# Drosophila melanogaster Smu1 – WD40 repeat-containing protein SMU1 [Q9VE18]

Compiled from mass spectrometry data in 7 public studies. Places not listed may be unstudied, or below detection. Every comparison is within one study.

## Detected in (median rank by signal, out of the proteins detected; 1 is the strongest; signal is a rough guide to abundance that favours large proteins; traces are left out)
S2R+ cells: #2600 of 4200 (1 study)
head: #3500 of 5800 (2 studies, 3500 to 3600)
prepupa: #4700 of 6900 (1 study)

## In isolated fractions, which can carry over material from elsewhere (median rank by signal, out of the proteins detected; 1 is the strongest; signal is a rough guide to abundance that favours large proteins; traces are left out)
embryo, nucleus: #580 of 3600 (1 study)
L2-4 cells, chromatin: #990 of 3400 (1 study)

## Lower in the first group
indirect flight muscles of adult Drosophila melanogaster; salm knockdown vs wild type: 7.1x (n=2)

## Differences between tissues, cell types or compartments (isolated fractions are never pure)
Drosophila melanogaster; jump muscle vs flight muscle: 30x lower (n=2)